Title: ssr1 Translocon-associated protein subunit alpha in Xenopus tropicalis

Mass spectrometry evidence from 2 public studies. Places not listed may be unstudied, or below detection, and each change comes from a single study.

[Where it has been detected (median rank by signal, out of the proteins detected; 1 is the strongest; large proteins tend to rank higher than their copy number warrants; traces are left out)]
* back skin; no. 440 of 2100 (1 study)
* toe tip; no. 670 of 2300 (1 study)
* toe tip with claw; no. 780 of 2100 (1 study)
* embryo; no. 1300 of 1900 (1 study)

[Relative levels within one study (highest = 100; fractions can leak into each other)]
* back skin 100, toe tip 46, toe tip with claw 40

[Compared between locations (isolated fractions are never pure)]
* clawless outer toe tips vs back skin — Xenopus tropicalis — 2.1× lower (n=3)
* clawed inner toe tips vs back skin — Xenopus tropicalis — 2.5× lower (n=3)